Amy2a5, Pancreatic alpha-amylase 2a5, Mus musculus

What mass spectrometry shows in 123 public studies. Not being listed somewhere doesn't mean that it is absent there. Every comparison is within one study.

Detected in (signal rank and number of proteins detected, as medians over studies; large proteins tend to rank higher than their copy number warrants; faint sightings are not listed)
pancreas [#1 of 1800 (6 studies, 1 to 2)]
intestinal juice [#1 of 360 (1 study)]
pancreatic epithelial cells [#21 of 5400 (1 study)]
urine [#20 of 420 (9 studies, middle half 17 to 24)]
jejunum [#82 of 5400 (3 studies, 15 to 360)]
intestine [#110 of 6000 (4 studies, 2 to 770)]
primary myoblasts [#170 of 6000 (1 study)]
pancreatic islets [#230 of 8400 (3 studies, 130 to 630)]
efferent mesenteric lymph [#61 of 350 (1 study)]
feces (microbial community with Mus musculus) [#90 of 680 (3 studies, 58 to 92)]
feces (Mus musculus with microbial community) [#46 of 170 (1 study)]
stomach [#310 of 7700 (3 studies, 210 to 4900)]
afferent mesenteric lymph [#84 of 330 (1 study)]
cecum [#370 of 4200 (1 study)]
ascites [#230 of 1500 (2 studies, 120 to 330)]
small intestine [#520 of 5200 (3 studies, 310 to 2600)]
amniotic fluid [#170 of 530 (1 study)]
blood serum [#240 of 840 (3 studies, 100 to 320)]
colon [#610 of 5000 (4 studies, 130 to 2900)]
blood plasma [#250 of 800 (12 studies, middle half 180 to 300)]
spleen [#650 of 5400 (7 studies, 240 to 1500)]
bronchoalveolar lavage fluid [#370 of 1400 (2 studies, 100 to 640)]
blood plasma (Mus musculus with Candida albicans) [#210 of 450 (1 study)]
cecal contents (microbial community with Mus musculus) [#650 of 1800 (1 study)]
tear fluid [#670 of 1100 (1 study)]
gastric epithelial cells [#1400 of 4400 (1 study)]
colon (Mus musculus with Citrobacter rodentium) [#1600 of 4700 (1 study)]
neuroblastoma tumor [#2200 of 8200 (2 studies, 500 to 3800)]
ileum [#1900 of 6100 (1 study)]
synovial fluid [#1100 of 2000 (1 study)]
cerebrospinal fluid [#1100 of 1900 (3 studies, 940 to 1200)]
liver [#1800 of 5000 (34 studies, middle half 1300 to 2600)]
subcutaneous adipose tissue [#2500 of 8700 (1 study)]
visceral adipose tissue [#2900 of 8700 (1 study)]
CD4+ T cells [#2700 of 6000 (2 studies, 2400 to 3000)]
skeletal muscle [#2600 of 4600 (1 study)]
brown adipose tissue [#3500 of 7900 (1 study)]
epididymal white adipose tissue [#3100 of 5900 (2 studies, 1400 to 4800)]
bloodstream-form parasites (Trypanosoma brucei brucei with Mus musculus) [#2900 of 5300 (1 study)]
quadriceps muscle [#2800 of 4000 (1 study)]
colon epithelial cells [#4500 of 7300 (2 studies, 4200 to 4800)]
spinal cord macrophages [#5800 of 8400 (1 study)]

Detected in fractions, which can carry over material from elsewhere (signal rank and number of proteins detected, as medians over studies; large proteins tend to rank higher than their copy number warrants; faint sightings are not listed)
pancreas, soluble fraction [#1 of 4000 (1 study)]
feces, extracellular proteins (Mus musculus with microbial community) [#3 of 370 (1 study)]
pancreas, peptide fraction (molecular weight cut-off filtrate) [#6 of 510 (1 study)]
spleen, integral membranes [#110 of 2200 (1 study)]
small intestine, extracellular vesicles [#80 of 900 (1 study)]
cultured cancer cell lines, extracellular vesicles [#270 of 1400 (1 study)]
liver, membranes [#700 of 2400 (1 study)]

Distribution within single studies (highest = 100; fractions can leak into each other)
spleen 100
liver 100, brain 12, kidney 8
small intestine 100, spleen 42, stomach 42, gonadal adipose tissue 24

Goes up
day 17 vs day 15 — amniotic fluid of mouse fetuses — 2.4× (n=3)
day 17 vs day 11 — amniotic fluid of mouse fetuses — 3.2× (n=3)
5 days after Trypanosoma brucei brucei infection vs before infection, in haptoglobin-knockout mice — blood plasma of haptoglobin-knockout mice — 3.9× (n=4)
12 days after Trypanosoma brucei brucei infection vs before infection, in haptoglobin-knockout mice — blood plasma of haptoglobin-knockout mice — 4× (n=3)
adenine-induced chronic kidney disease vs control diet, both vehicle-treated — blood serum of adult male C57BL/6JCrl mice — 2.2× (n=5)
pexidartinib (PLX3397) microglia depletion vs untreated control — cerebrospinal fluid of 3-month-old C57BL/6J mice — 1.5× (n=9)
sepsis-associated acute kidney injury vs sepsis without kidney injury, both 24 h after LPS — kidney of adult male C57BL/6 mice — 3× (n=6)

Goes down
Stab2 knockout vs wild type — blood plasma of mice — 3× (n=5)
LPS (48 h) vs unchallenged, mannose receptor knockout mice — bronchoalveolar lavage fluid of mice — 3.2×
germ-free vs conventional microbiota — cecum of adult female C57BL/6J mice — 20× (n=7)
high-fat diet vs normal chow diet — liver of mice — 1.5× (n=8)
8 weeks of hormone pellet vs before treatment — urine of mice — 4.7× (n=8)

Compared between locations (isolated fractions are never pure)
kidney vs brain — Mus musculus — 1.6× lower (n=2)
kidney vs liver, ZT10 — Mus musculus nuclear extract — 24× lower (n=3)
liver vs brain — Mus musculus — 8× higher (n=2)
lung vs liver, ZT10 — Mus musculus nuclear extract — 49× lower (n=3)
thymus vs spleen — Mus musculus — quantified only in spleen (n=3)